## Oryza sativa Os01g0717700 Alliin lyase-like

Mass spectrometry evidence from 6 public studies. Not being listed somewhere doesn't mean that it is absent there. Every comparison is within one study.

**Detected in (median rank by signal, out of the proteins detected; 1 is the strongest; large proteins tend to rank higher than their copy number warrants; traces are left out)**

* leaf: no. 2400 of 7700 (4 studies, 1700 to 6000)
* shoot (Oryza sativa with Rhizoctonia solani): no. 1900 of 4300 (1 study)
* shoot: no. 2100 of 4300 (1 study)
* seedling: no. 2300 of 4200 (1 study)